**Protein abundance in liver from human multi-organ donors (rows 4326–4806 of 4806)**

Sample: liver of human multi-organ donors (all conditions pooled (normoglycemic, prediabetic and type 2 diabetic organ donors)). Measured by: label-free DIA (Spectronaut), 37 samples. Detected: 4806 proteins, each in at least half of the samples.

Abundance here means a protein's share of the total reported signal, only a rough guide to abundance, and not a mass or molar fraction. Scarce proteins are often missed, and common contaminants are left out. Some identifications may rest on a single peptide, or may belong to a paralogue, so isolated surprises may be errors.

4326. EXOC8 — 4.9 ppm, found in 36 of 37
4327. CYGB — 4.9 ppm, found in 30 of 37
4328. CCNY — 4.9 ppm, found in 31 of 37
4329. WDR36 — 4.9 ppm, found in 27 of 37
4330. MRM3 — 4.8 ppm, found in 34 of 37
4331. NELFA — 4.8 ppm, found in 30 of 37
4332. ACP6 — 4.8 ppm, found in 30 of 37
4333. TXNDC11 — 4.8 ppm, found in 34 of 37
4334. OXR1 — 4.8 ppm, found in 35 of 37
4335. PPFIBP2 — 4.8 ppm, found in 33 of 37
4336. CTR9 — 4.8 ppm, found in 22 of 37
4337. CPN1 — 4.8 ppm, found in 23 of 37
4338. NRBF2 — 4.7 ppm, found in 25 of 37
4339. MYO1G — 4.7 ppm, found in 24 of 37
4340. PIGT — 4.7 ppm, found in 22 of 37
4341. PTPRS — 4.7 ppm, found in 24 of 37
4342. RGS10 — 4.7 ppm, found in 29 of 37
4343. PKP4 — 4.7 ppm, found in 33 of 37
4344. FOCAD — 4.7 ppm, found in 31 of 37
4345. MLX — 4.7 ppm, found in 36 of 37
4346. SPTA1 — 4.7 ppm, found in 34 of 37
4347. RRP8 — 4.7 ppm, found in 25 of 37
4348. STX17 — 4.7 ppm, found in 21 of 37
4349. ANO1 — 4.7 ppm, found in 25 of 37
4350. PPP1R12A — 4.7 ppm
4351. RABEPK — 4.7 ppm, found in 29 of 37
4352. SYTL4 — 4.7 ppm, found in 27 of 37
4353. TSR1 — 4.7 ppm, found in 36 of 37
4354. ARHGAP9 — 4.6 ppm, found in 29 of 37
4355. CDK9 — 4.6 ppm, found in 35 of 37
4356. SLC35B2 — 4.6 ppm, found in 33 of 37
4357. THUMPD3 — 4.6 ppm, found in 33 of 37
4358. TRIM56 — 4.6 ppm, found in 34 of 37
4359. GFM2 — 4.6 ppm, found in 36 of 37
4360. OPTN — 4.6 ppm, found in 36 of 37
4361. SLAIN2 — 4.6 ppm, found in 23 of 37
4362. EMC7 — 4.6 ppm, found in 19 of 37
4363. PRMT9 — 4.6 ppm, found in 21 of 37
4364. TMEM263 — 4.6 ppm, found in 25 of 37
4365. RUFY3 — 4.6 ppm, found in 27 of 37
4366. IQSEC1 — 4.6 ppm, found in 34 of 37
4367. RBM15 — 4.6 ppm, found in 33 of 37
4368. RPS6KA3 — 4.6 ppm, found in 35 of 37
4369. UBE2Q1 — 4.6 ppm, found in 26 of 37
4370. FAM91A1 — 4.6 ppm, found in 35 of 37
4371. UPP1 — 4.6 ppm, found in 21 of 37
4372. RRP1B — 4.6 ppm, found in 36 of 37
4373. NUDCD3 — 4.5 ppm, found in 31 of 37
4374. NUP37 — 4.5 ppm, found in 36 of 37
4375. MTUS1 — 4.5 ppm, found in 28 of 37
4376. MIB1 — 4.5 ppm, found in 32 of 37
4377. LPCAT2 — 4.5 ppm
4378. USP47 — 4.5 ppm
4379. PXDN — 4.5 ppm, found in 34 of 37
4380. THOC1 — 4.5 ppm, found in 28 of 37
4381. BNIP3 — 4.5 ppm, found in 35 of 37
4382. S100B — 4.5 ppm, found in 29 of 37
4383. MTMR12 — 4.5 ppm, found in 32 of 37
4384. PPP1R12B — 4.5 ppm, found in 33 of 37
4385. VPS18 — 4.5 ppm
4386. ANKRD44 — 4.4 ppm
4387. SETD3 — 4.4 ppm, found in 32 of 37
4388. IGFALS — 4.4 ppm, found in 21 of 37
4389. HLA-E — 4.4 ppm, found in 19 of 37
4390. SNX8 — 4.4 ppm, found in 35 of 37
4391. ST3GAL1 — 4.4 ppm, found in 32 of 37
4392. TRIP12 — 4.4 ppm, found in 36 of 37
4393. SCD — 4.4 ppm, found in 23 of 37
4394. NFKB2 — 4.4 ppm, found in 31 of 37
4395. PDCD11 — 4.4 ppm, found in 35 of 37
4396. SCRN3 — 4.4 ppm, found in 36 of 37
4397. TH — 4.4 ppm, found in 31 of 37
4398. STK25 — 4.4 ppm, found in 25 of 37
4399. ZNF787 — 4.4 ppm, found in 33 of 37
4400. DAB2 — 4.3 ppm, found in 28 of 37
4401. SERF2 — 4.3 ppm, found in 28 of 37
4402. KANK1 — 4.3 ppm, found in 36 of 37
4403. TSPAN7 — 4.3 ppm, found in 25 of 37
4404. ERCC2 — 4.3 ppm, found in 33 of 37
4405. LDLR — 4.3 ppm, found in 27 of 37
4406. CFHR3 — 4.3 ppm, found in 24 of 37
4407. ATM — 4.3 ppm, found in 26 of 37
4408. MPHOSPH10 — 4.3 ppm, found in 31 of 37
4409. PPP1R2B/PPP1R2 — 4.3 ppm, found in 23 of 37
4410. STRN4 — 4.3 ppm, found in 36 of 37
4411. SCYL3 — 4.3 ppm, found in 29 of 37
4412. RPRD2 — 4.3 ppm, found in 33 of 37
4413. NCBP3 — 4.3 ppm, found in 35 of 37
4414. TAB1 — 4.2 ppm, found in 34 of 37
4415. PAF1 — 4.2 ppm, found in 36 of 37
4416. FADS2 — 4.2 ppm, found in 30 of 37
4417. NOC3L — 4.2 ppm, found in 33 of 37
4418. SCRN1 — 4.2 ppm, found in 22 of 37
4419. HCK — 4.2 ppm, found in 19 of 37
4420. DICER1 — 4.2 ppm, found in 33 of 37
4421. NAA25 — 4.2 ppm, found in 29 of 37
4422. RCN3 — 4.2 ppm, found in 35 of 37
4423. LEMD3 — 4.2 ppm, found in 36 of 37
4424. TRAPPC6B — 4.2 ppm, found in 32 of 37
4425. VWA1 — 4.2 ppm, found in 32 of 37
4426. GTPBP1 — 4.2 ppm, found in 31 of 37
4427. SMPD4 — 4.2 ppm, found in 31 of 37
4428. EXOSC3 — 4.1 ppm, found in 27 of 37
4429. ZC3H18 — 4.1 ppm, found in 31 of 37
4430. PTDSS1 — 4.1 ppm, found in 26 of 37
4431. DDX56 — 4.1 ppm, found in 32 of 37
4432. ATXN2 — 4.1 ppm, found in 35 of 37
4433. HTRA1 — 4.1 ppm, found in 34 of 37
4434. ITGA7 — 4.1 ppm, found in 20 of 37
4435. PRKG1 — 4.1 ppm, found in 22 of 37
4436. MNAT1 — 4.1 ppm, found in 27 of 37
4437. HSPBP1 — 4.1 ppm, found in 36 of 37
4438. PWP1 — 4.1 ppm, found in 24 of 37
4439. MAD1L1 — 4.1 ppm, found in 34 of 37
4440. VAV1 — 4.1 ppm, found in 35 of 37
4441. ZBTB20 — 4.1 ppm, found in 31 of 37
4442. BNIP2/ATCAY — 4.1 ppm, found in 30 of 37
4443. RBP7 — 4.1 ppm, found in 25 of 37
4444. SASH3 — 4.1 ppm, found in 31 of 37
4445. UTP15 — 4.1 ppm, found in 35 of 37
4446. FPGS — 4.1 ppm, found in 19 of 37
4447. INTS11 — 4 ppm, found in 34 of 37
4448. NCKIPSD — 4 ppm
4449. SMARCC1 — 4 ppm, found in 23 of 37
4450. STX3 — 4 ppm, found in 25 of 37
4451. MTPAP — 4 ppm, found in 26 of 37
4452. TCEAL4 — 4 ppm, found in 36 of 37
4453. COPZ2 — 4 ppm, found in 29 of 37
4454. TMEM160 — 4 ppm, found in 32 of 37
4455. DOLPP1 — 4 ppm, found in 34 of 37
4456. FCN1 — 4 ppm, found in 28 of 37
4457. PANK1 — 4 ppm, found in 29 of 37
4458. DDX54 — 3.9 ppm, found in 32 of 37
4459. PRKAR1B — 3.9 ppm, found in 32 of 37
4460. CFD — 3.9 ppm, found in 19 of 37
4461. MAN2B2 — 3.9 ppm, found in 20 of 37
4462. PDLIM4 — 3.9 ppm, found in 19 of 37
4463. PNO1 — 3.9 ppm, found in 36 of 37
4464. GRB14 — 3.9 ppm, found in 28 of 37
4465. LTBP1 — 3.9 ppm, found in 24 of 37
4466. RNF14 — 3.8 ppm, found in 21 of 37
4467. MAGED2 — 3.8 ppm, found in 27 of 37
4468. EFL1 — 3.8 ppm, found in 28 of 37
4469. DCTPP1 — 3.8 ppm, found in 23 of 37
4470. ITFG2 — 3.8 ppm, found in 32 of 37
4471. APOBR — 3.8 ppm, found in 28 of 37
4472. CLN6 — 3.8 ppm, found in 32 of 37
4473. VSIG4 — 3.8 ppm, found in 30 of 37
4474. FCHO2 — 3.8 ppm, found in 32 of 37
4475. NAT1 — 3.8 ppm, found in 30 of 37
4476. RPP40 — 3.8 ppm, found in 29 of 37
4477. NOS3 — 3.8 ppm, found in 32 of 37
4478. CEBPZ — 3.7 ppm, found in 31 of 37
4479. FRMPD3 — 3.7 ppm, found in 19 of 37
4480. TRIP11 — 3.7 ppm, found in 36 of 37
4481. ABCF2 — 3.7 ppm, found in 35 of 37
4482. C2CD5 — 3.7 ppm, found in 30 of 37
4483. TSC22D2 — 3.7 ppm, found in 34 of 37
4484. GALNT1 — 3.7 ppm, found in 33 of 37
4485. OTUD4 — 3.7 ppm, found in 33 of 37
4486. LRCH3 — 3.7 ppm, found in 31 of 37
4487. DOCK4 — 3.7 ppm, found in 24 of 37
4488. ATG2B — 3.7 ppm, found in 29 of 37
4489. UTP14A — 3.7 ppm, found in 34 of 37
4490. PIK3R4 — 3.7 ppm
4491. ALG14 — 3.7 ppm, found in 20 of 37
4492. NFKBIB — 3.7 ppm, found in 33 of 37
4493. KPNA2 — 3.7 ppm, found in 27 of 37
4494. THOC6 — 3.7 ppm, found in 23 of 37
4495. TRAPPC1 — 3.7 ppm, found in 21 of 37
4496. DHX38 — 3.6 ppm, found in 36 of 37
4497. INPP5D — 3.6 ppm, found in 23 of 37
4498. ERAP2 — 3.6 ppm, found in 24 of 37
4499. TRIM26 — 3.6 ppm, found in 30 of 37
4500. FAM83H — 3.6 ppm, found in 33 of 37
4501. TMA16 — 3.6 ppm, found in 20 of 37
4502. HSPA14 — 3.6 ppm, found in 36 of 37
4503. FXR2 — 3.6 ppm, found in 33 of 37
4504. ANKRD13A — 3.6 ppm, found in 35 of 37
4505. DCTN5 — 3.6 ppm, found in 21 of 37
4506. TARBP2 — 3.6 ppm, found in 30 of 37
4507. GATAD2A — 3.6 ppm, found in 36 of 37
4508. IGHV5-51 — 3.5 ppm, found in 20 of 37
4509. HPN — 3.5 ppm, found in 23 of 37
4510. STX2 — 3.5 ppm, found in 24 of 37
4511. SDC4 — 3.5 ppm, found in 21 of 37
4512. TNFAIP8 — 3.5 ppm, found in 23 of 37
4513. KHDC4 — 3.5 ppm, found in 29 of 37
4514. TIA1 — 3.5 ppm, found in 35 of 37
4515. RNASE6 — 3.5 ppm, found in 24 of 37
4516. PADI4 — 3.5 ppm, found in 19 of 37
4517. COG8 — 3.4 ppm, found in 19 of 37
4518. RICTOR — 3.4 ppm, found in 33 of 37
4519. QRSL1 — 3.4 ppm, found in 23 of 37
4520. SRCIN1 — 3.4 ppm, found in 24 of 37
4521. SERPINA10 — 3.4 ppm, found in 36 of 37
4522. COL15A1 — 3.4 ppm, found in 19 of 37
4523. THEMIS2 — 3.4 ppm, found in 26 of 37
4524. RBBP5 — 3.4 ppm, found in 36 of 37
4525. CMTR1 — 3.4 ppm, found in 35 of 37
4526. SLC39A9 — 3.4 ppm, found in 28 of 37
4527. MARK2 — 3.4 ppm, found in 29 of 37
4528. ARHGAP45 — 3.3 ppm, found in 30 of 37
4529. DDX60 — 3.3 ppm, found in 32 of 37
4530. SPECC1L — 3.3 ppm, found in 25 of 37
4531. PLAAT3 — 3.3 ppm, found in 31 of 37
4532. BRD2 — 3.3 ppm, found in 34 of 37
4533. CIC — 3.3 ppm, found in 22 of 37
4534. ZFAND1 — 3.3 ppm, found in 31 of 37
4535. PDP1 — 3.3 ppm, found in 36 of 37
4536. USP8 — 3.3 ppm, found in 36 of 37
4537. WDR3 — 3.3 ppm, found in 30 of 37
4538. POP4 — 3.3 ppm, found in 24 of 37
4539. MX1 — 3.3 ppm, found in 32 of 37
4540. ZC3H7A — 3.3 ppm, found in 34 of 37
4541. RALGAPA2 — 3.3 ppm, found in 30 of 37
4542. MTG2 — 3.2 ppm, found in 29 of 37
4543. WDR55 — 3.2 ppm, found in 22 of 37
4544. ZNF622 — 3.2 ppm, found in 23 of 37
4545. REL — 3.2 ppm, found in 31 of 37
4546. ABCD1 — 3.2 ppm, found in 25 of 37
4547. THBD — 3.2 ppm, found in 28 of 37
4548. PPIE — 3.2 ppm, found in 24 of 37
4549. NCKAP1L — 3.2 ppm, found in 23 of 37
4550. COQ10B — 3.2 ppm, found in 20 of 37
4551. CLCN7 — 3.2 ppm, found in 22 of 37
4552. WTAP — 3.2 ppm, found in 26 of 37
4553. UBR1 — 3.2 ppm, found in 35 of 37
4554. FOXK1 — 3.2 ppm, found in 20 of 37
4555. TIGAR — 3.2 ppm, found in 22 of 37
4556. KLC1 — 3.2 ppm
4557. ESPN — 3.2 ppm, found in 27 of 37
4558. LRMDA — 3.2 ppm, found in 25 of 37
4559. IRF2BPL — 3.2 ppm, found in 36 of 37
4560. COL6A6 — 3.1 ppm, found in 23 of 37
4561. MCM7 — 3.1 ppm, found in 28 of 37
4562. NUP188 — 3.1 ppm, found in 36 of 37
4563. WNK1 — 3.1 ppm, found in 33 of 37
4564. PARN — 3.1 ppm, found in 24 of 37
4565. WWOX — 3.1 ppm, found in 25 of 37
4566. ITGA2B — 3.1 ppm, found in 19 of 37
4567. THOC2 — 3.1 ppm, found in 36 of 37
4568. RAVER1 — 3.1 ppm, found in 25 of 37
4569. MYD88 — 3.1 ppm, found in 36 of 37
4570. MTMR14 — 3.1 ppm, found in 36 of 37
4571. PAAF1 — 3.1 ppm, found in 23 of 37
4572. NXN — 3.1 ppm, found in 23 of 37
4573. RNF20 — 3.1 ppm, found in 23 of 37
4574. TERF2 — 3.1 ppm, found in 33 of 37
4575. RBCK1 — 3.1 ppm, found in 20 of 37
4576. CLASP2 — 3 ppm, found in 29 of 37
4577. MARVELD2 — 3 ppm, found in 23 of 37
4578. UBE2O — 3 ppm, found in 35 of 37
4579. INIP — 3 ppm, found in 35 of 37
4580. AKAP8L — 3 ppm, found in 36 of 37
4581. TP53I11 — 3 ppm, found in 21 of 37
4582. GABPA — 3 ppm
4583. EXOC6B — 3 ppm, found in 32 of 37
4584. POLR1B — 3 ppm, found in 19 of 37
4585. YAF2 — 3 ppm, found in 20 of 37
4586. HERC4 — 2.9 ppm, found in 33 of 37
4587. SPOUT1 — 2.9 ppm, found in 27 of 37
4588. ALG3 — 2.9 ppm, found in 35 of 37
4589. TMEM231 — 2.9 ppm, found in 20 of 37
4590. INTS5 — 2.9 ppm, found in 32 of 37
4591. PPIC — 2.9 ppm, found in 25 of 37
4592. ANGPTL3 — 2.9 ppm, found in 33 of 37
4593. RBM12B — 2.9 ppm, found in 28 of 37
4594. TUBGCP2 — 2.9 ppm, found in 29 of 37
4595. LRSAM1 — 2.9 ppm, found in 32 of 37
4596. PEX1 — 2.9 ppm, found in 32 of 37
4597. RBM6 — 2.9 ppm, found in 31 of 37
4598. TRIM22 — 2.9 ppm, found in 20 of 37
4599. ASCC1 — 2.9 ppm, found in 21 of 37
4600. CAMSAP3 — 2.9 ppm, found in 35 of 37
4601. RBM28 — 2.9 ppm, found in 21 of 37
4602. COG1 — 2.8 ppm, found in 26 of 37
4603. RANBP10 — 2.8 ppm, found in 26 of 37
4604. C12orf57 — 2.8 ppm, found in 27 of 37
4605. RAB11FIP5 — 2.8 ppm, found in 25 of 37
4606. FBXO21 — 2.8 ppm, found in 19 of 37
4607. PTPN9 — 2.8 ppm, found in 33 of 37
4608. MCRIP2 — 2.8 ppm, found in 22 of 37
4609. MFSD10 — 2.8 ppm, found in 19 of 37
4610. RPS6KA4 — 2.8 ppm, found in 25 of 37
4611. ASAP1 — 2.8 ppm, found in 22 of 37
4612. XPO5 — 2.8 ppm, found in 34 of 37
4613. USP12 — 2.7 ppm, found in 30 of 37
4614. RPL3L — 2.7 ppm, found in 28 of 37
4615. KIF1B — 2.7 ppm, found in 33 of 37
4616. SNX7 — 2.7 ppm, found in 23 of 37
4617. ARHGAP12 — 2.7 ppm, found in 33 of 37
4618. CTCF — 2.7 ppm, found in 26 of 37
4619. CHMP2B — 2.7 ppm, found in 20 of 37
4620. SLC2A3/SLC2A14 — 2.7 ppm, found in 33 of 37
4621. MYO9B — 2.7 ppm, found in 35 of 37
4622. NAT2 — 2.7 ppm, found in 21 of 37
4623. LRRC32 — 2.7 ppm, found in 23 of 37
4624. SERPINA4 — 2.7 ppm, found in 25 of 37
4625. PDPK1/PDPK2P — 2.7 ppm, found in 26 of 37
4626. GXYLT1 — 2.7 ppm, found in 36 of 37
4627. PHAX — 2.7 ppm, found in 23 of 37
4628. PRORP — 2.6 ppm, found in 33 of 37
4629. SLC9A6 — 2.6 ppm, found in 31 of 37
4630. ERN1 — 2.6 ppm, found in 29 of 37
4631. ITM2B — 2.6 ppm, found in 34 of 37
4632. MRPL27 — 2.6 ppm, found in 23 of 37
4633. FAM241A — 2.6 ppm, found in 22 of 37
4634. TSG101 — 2.6 ppm, found in 32 of 37
4635. TRAPPC8 — 2.6 ppm, found in 35 of 37
4636. BNIP3L — 2.6 ppm, found in 27 of 37
4637. NCAM1 — 2.6 ppm, found in 23 of 37
4638. IFIT2 — 2.6 ppm, found in 20 of 37
4639. DDX24 — 2.5 ppm, found in 32 of 37
4640. ZC3HC1 — 2.5 ppm, found in 23 of 37
4641. PRUNE1 — 2.5 ppm, found in 29 of 37
4642. RBSN — 2.5 ppm, found in 28 of 37
4643. PVALB — 2.5 ppm, found in 24 of 37
4644. LCP2 — 2.5 ppm, found in 22 of 37
4645. PHLDB1 — 2.5 ppm, found in 28 of 37
4646. MRPL57 — 2.5 ppm, found in 20 of 37
4647. POP1 — 2.5 ppm, found in 26 of 37
4648. SLC4A1AP — 2.5 ppm, found in 33 of 37
4649. ATG16L1 — 2.5 ppm, found in 20 of 37
4650. SMARCA2 — 2.5 ppm, found in 22 of 37
4651. DNMT1 — 2.5 ppm, found in 31 of 37
4652. NUB1 — 2.5 ppm, found in 36 of 37
4653. IMPACT — 2.5 ppm, found in 31 of 37
4654. FBH1 — 2.4 ppm, found in 34 of 37
4655. PPP1R10 — 2.4 ppm, found in 27 of 37
4656. UAP1L1 — 2.4 ppm, found in 25 of 37
4657. MICB — 2.4 ppm, found in 21 of 37
4658. CFAP20 — 2.4 ppm, found in 32 of 37
4659. DCAF1 — 2.4 ppm, found in 32 of 37
4660. HDDC2 — 2.4 ppm, found in 21 of 37
4661. SERPINB10 — 2.4 ppm, found in 20 of 37
4662. CHST13 — 2.4 ppm, found in 26 of 37
4663. GIT1 — 2.4 ppm, found in 29 of 37
4664. NCAPD2 — 2.4 ppm, found in 33 of 37
4665. DIS3L2 — 2.4 ppm, found in 36 of 37
4666. MEAK7 — 2.3 ppm, found in 36 of 37
4667. CHM — 2.3 ppm, found in 35 of 37
4668. HELZ2 — 2.3 ppm, found in 26 of 37
4669. METTL13 — 2.3 ppm, found in 35 of 37
4670. SPHK2 — 2.3 ppm, found in 21 of 37
4671. WLS — 2.3 ppm, found in 28 of 37
4672. LARP1B — 2.3 ppm, found in 25 of 37
4673. FMNL1 — 2.3 ppm, found in 23 of 37
4674. EMCN — 2.3 ppm, found in 32 of 37
4675. POLR2L — 2.3 ppm, found in 22 of 37
4676. DIPK2A — 2.3 ppm, found in 23 of 37
4677. IFIT1 — 2.2 ppm, found in 35 of 37
4678. CIDEB — 2.2 ppm, found in 20 of 37
4679. ECM1 — 2.2 ppm, found in 22 of 37
4680. CRLF3 — 2.2 ppm, found in 21 of 37
4681. CYFIP2 — 2.2 ppm, found in 23 of 37
4682. MMTAG2 — 2.2 ppm, found in 28 of 37
4683. UTP20 — 2.2 ppm, found in 28 of 37
4684. ATG4A — 2.2 ppm
4685. OSGEPL1 — 2.2 ppm, found in 27 of 37
4686. GDPGP1 — 2.1 ppm, found in 22 of 37
4687. LEPROT — 2.1 ppm, found in 31 of 37
4688. LUZP1 — 2.1 ppm, found in 20 of 37
4689. SCAF1 — 2.1 ppm, found in 22 of 37
4690. RORC — 2.1 ppm, found in 19 of 37
4691. GTF3C3 — 2.1 ppm, found in 28 of 37
4692. BRAT1 — 2.1 ppm, found in 34 of 37
4693. MELTF — 2.1 ppm, found in 30 of 37
4694. NFIB — 2 ppm, found in 19 of 37
4695. CRB3 — 2 ppm, found in 24 of 37
4696. STAG1 — 2 ppm, found in 28 of 37
4697. PIK3C2A — 2 ppm, found in 30 of 37
4698. PLEKHF2 — 2 ppm, found in 25 of 37
4699. PKN1 — 2 ppm, found in 33 of 37
4700. SERPINE2 — 2 ppm, found in 20 of 37
4701. TFEB — 2 ppm, found in 29 of 37
4702. INTS14 — 2 ppm, found in 24 of 37
4703. LYRM9 — 2 ppm, found in 26 of 37
4704. APAF1 — 2 ppm, found in 25 of 37
4705. CDC73 — 1.9 ppm, found in 25 of 37
4706. UNC119B — 1.9 ppm, found in 30 of 37
4707. SIDT2 — 1.9 ppm, found in 26 of 37
4708. ATRX — 1.9 ppm, found in 23 of 37
4709. CHUK — 1.9 ppm, found in 30 of 37
4710. NAA20 — 1.9 ppm, found in 25 of 37
4711. PRKD2 — 1.9 ppm, found in 28 of 37
4712. FRY — 1.9 ppm, found in 27 of 37
4713. ADNP — 1.8 ppm, found in 30 of 37
4714. CLEC3B — 1.8 ppm, found in 26 of 37
4715. PTPN18 — 1.8 ppm, found in 22 of 37
4716. DAGLB — 1.8 ppm, found in 33 of 37
4717. IPO8 — 1.8 ppm, found in 29 of 37
4718. NELFCD — 1.8 ppm, found in 27 of 37
4719. FKBP10 — 1.8 ppm, found in 19 of 37
4720. GCC2 — 1.8 ppm, found in 26 of 37
4721. VSIR — 1.8 ppm, found in 20 of 37
4722. PLAC9 — 1.8 ppm, found in 22 of 37
4723. TEX2 — 1.7 ppm, found in 22 of 37
4724. EDC3 — 1.7 ppm, found in 23 of 37
4725. EBNA1BP2 — 1.7 ppm, found in 21 of 37
4726. USP9Y — 1.7 ppm, found in 21 of 37
4727. TMEM59 — 1.7 ppm, found in 33 of 37
4728. TRAFD1 — 1.7 ppm, found in 31 of 37
4729. PNPLA8 — 1.7 ppm, found in 22 of 37
4730. VPS37A — 1.7 ppm, found in 20 of 37
4731. RFC5 — 1.7 ppm, found in 30 of 37
4732. NAA35 — 1.7 ppm, found in 36 of 37
4733. HMG20A — 1.6 ppm, found in 22 of 37
4734. PJA2 — 1.6 ppm, found in 24 of 37
4735. AAK1 — 1.6 ppm, found in 23 of 37
4736. CDKN1A — 1.6 ppm, found in 21 of 37
4737. SLC25A17 — 1.6 ppm, found in 33 of 37
4738. PARVG — 1.6 ppm, found in 31 of 37
4739. ATP2B2 — 1.6 ppm, found in 27 of 37
4740. C2CD2L — 1.6 ppm, found in 34 of 37
4741. LRRC25 — 1.6 ppm, found in 36 of 37
4742. SLC7A8 — 1.6 ppm, found in 22 of 37
4743. TFPI — 1.6 ppm, found in 24 of 37
4744. CHD1L — 1.5 ppm, found in 26 of 37
4745. ARL2BP — 1.5 ppm, found in 22 of 37
4746. ARHGEF17 — 1.5 ppm, found in 30 of 37
4747. ANKRD17 — 1.5 ppm, found in 21 of 37
4748. GUCY1A1 — 1.5 ppm, found in 25 of 37
4749. DNAAF5 — 1.5 ppm, found in 31 of 37
4750. CWC22 — 1.5 ppm, found in 32 of 37
4751. PLCG2 — 1.5 ppm, found in 33 of 37
4752. PPIP5K2 — 1.5 ppm, found in 21 of 37
4753. TRAPPC10 — 1.5 ppm, found in 25 of 37
4754. STAP2 — 1.5 ppm, found in 22 of 37
4755. MED31 — 1.5 ppm, found in 31 of 37
4756. INTS4 — 1.5 ppm, found in 31 of 37
4757. NOL10 — 1.4 ppm, found in 20 of 37
4758. BOD1L1 — 1.4 ppm, found in 29 of 37
4759. METTL1 — 1.4 ppm, found in 22 of 37
4760. SMNDC1 — 1.4 ppm, found in 29 of 37
4761. PROSER2 — 1.4 ppm, found in 26 of 37
4762. NT5C3B — 1.4 ppm, found in 20 of 37
4763. SLC30A10 — 1.4 ppm, found in 24 of 37
4764. WDR75 — 1.4 ppm, found in 26 of 37
4765. VPS41 — 1.3 ppm, found in 26 of 37
4766. PIK3CB — 1.3 ppm, found in 33 of 37
4767. EXOG — 1.3 ppm, found in 25 of 37
4768. DNAJC12 — 1.3 ppm, found in 20 of 37
4769. MED23 — 1.3 ppm, found in 30 of 37
4770. HEATR5A — 1.3 ppm, found in 31 of 37
4771. IWS1 — 1.3 ppm, found in 23 of 37
4772. NCK2 — 1.3 ppm, found in 20 of 37
4773. KCNAB2 — 1.2 ppm, found in 24 of 37
4774. ZCCHC3 — 1.2 ppm, found in 32 of 37
4775. SOAT1 — 1.2 ppm, found in 23 of 37
4776. NOP16 — 1.2 ppm, found in 22 of 37
4777. ARB2A — 1.2 ppm, found in 19 of 37
4778. LPCAT1 — 1.2 ppm, found in 24 of 37
4779. LPIN2 — 1.2 ppm, found in 20 of 37
4780. PPAN — 1.1 ppm, found in 28 of 37
4781. ITGAL — 1.1 ppm, found in 26 of 37
4782. SELENOM — 1.1 ppm, found in 26 of 37
4783. C11orf52 — 1.1 ppm, found in 23 of 37
4784. SLFN5 — 0.98 ppm, found in 26 of 37
4785. CILP2 — 0.96 ppm, found in 31 of 37
4786. GSDME — 0.96 ppm, found in 23 of 37
4787. RANBP6 — 0.9 ppm, found in 24 of 37
4788. XPO6 — 0.89 ppm, found in 27 of 37
4789. EAPP — 0.84 ppm, found in 21 of 37
4790. PLD1 — 0.82 ppm, found in 22 of 37
4791. USP25 — 0.81 ppm, found in 22 of 37
4792. TBC1D1 — 0.79 ppm, found in 28 of 37
4793. CDK5RAP1 — 0.77 ppm, found in 26 of 37
4794. FADS1 — 0.73 ppm, found in 24 of 37
4795. UTP25 — 0.72 ppm, found in 19 of 37
4796. SNUPN — 0.7 ppm, found in 19 of 37
4797. SLCO2A1 — 0.69 ppm, found in 20 of 37
4798. SLC12A2 — 0.68 ppm, found in 26 of 37
4799. VIRMA — 0.58 ppm, found in 26 of 37
4800. C6orf89 — 0.56 ppm, found in 27 of 37
4801. NHEJ1 — 0.55 ppm, found in 24 of 37
4802. DLGAP4 — 0.49 ppm, found in 21 of 37
4803. GIMAP2 — 0.48 ppm, found in 23 of 37
4804. QSOX1 — 0.45 ppm, found in 21 of 37
4805. HEATR3 — 0.44 ppm, found in 22 of 37
4806. TMEM39A — 0.27 ppm, found in 19 of 37